Protein changes in Arabidopsis thaliana seedlings after 3 hours of flg22

Liquid-grown 10-day-old Arabidopsis thaliana Col-0 seedlings were exposed to 1 µM flg22 for 3 hours and compared with untreated seedlings. flg22, a conserved peptide from bacterial flagellin, activates immune signalling through the receptor FLS2. A predefined set of proteins was quantified by targeted parallel reaction monitoring.

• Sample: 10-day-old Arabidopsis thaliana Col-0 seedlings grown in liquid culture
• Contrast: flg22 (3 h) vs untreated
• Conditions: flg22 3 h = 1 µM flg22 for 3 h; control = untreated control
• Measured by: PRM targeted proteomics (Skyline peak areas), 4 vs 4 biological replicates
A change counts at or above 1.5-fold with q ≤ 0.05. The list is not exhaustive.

Of 71 proteins compared, 6 were higher and none lower in “flg22 3 h” than in “control”.

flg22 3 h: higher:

| Symbol | Protein id | Protein name | Fold | Replicates agreeing |
| --- | --- | --- | --- | --- |
| CYP83B1 | O65782 | Cytochrome P450 83B1 | 3.9x | 4/4 |
| PAL1 | P35510 | Phenylalanine ammonia-lyase 1 | 3.2x | 4/4 |
| SOT16 | Q9C9D0 | Cytosolic sulfotransferase 16 | 2.4x | 4/4 |
| GGP1 | Q9M0A7 | Gamma-glutamyl peptidase 1 | 2.2x | 4/4 |
| IGPS | P49572 | Indole-3-glycerol phosphate synthase, chloroplastic | 1.6x | 4/4 |
| 4CL1 | Q42524 | 4-coumarate--CoA ligase 1 | 1.5x | 4/4 |

The proteins that rise after 3 h belong to tryptophan and indole glucosinolate synthesis (CYP83B1, SOT16, GGP1, IGPS) and phenylpropanoid metabolism (PAL1, 4CL1). The same shift is weaker at 1 h and stronger at 16 h, consistent with a progressive response. Only a targeted panel was measured.